# moc-2 – MOlybdenum Cofactor biosynthesis, Caenorhabditis elegans

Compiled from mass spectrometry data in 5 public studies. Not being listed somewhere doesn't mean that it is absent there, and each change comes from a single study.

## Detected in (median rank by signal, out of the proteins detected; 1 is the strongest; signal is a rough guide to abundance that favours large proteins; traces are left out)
- whole organism [no. 2500 of 5200 (2 studies, 2000 to 3100)]
- whole body [no. 2700 of 4900 (2 studies, 2200 to 3100)]
- young adult [no. 3700 of 5400 (1 study)]

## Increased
- day 5 vs day 1 of adulthood, wild type — whole adult C. elegans worms — 1.6-fold (n=4)
- daf-2(e1370) vs wild type, both at day 15 of adulthood — whole adult C. elegans worms — quantified only in daf-2 day 15 (n=4)

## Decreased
- day 15 vs day 1 of adulthood, wild type — whole adult C. elegans worms — quantified only in WT day 1 (n=4)